# AaeL_AAEL013676, 26S proteasome regulatory subunit 8, Aedes aegypti

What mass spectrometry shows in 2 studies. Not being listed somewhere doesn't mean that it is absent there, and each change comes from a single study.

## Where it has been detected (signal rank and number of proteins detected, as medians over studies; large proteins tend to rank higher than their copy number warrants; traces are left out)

- Aag-2 cells (Aedes aegypti with Chikungunya virus)	rank 99 of 1300 (1 study)
- Aag-2 cells	rank 120 of 1400 (1 study)
- midgut	rank 700 of 2900 (1 study)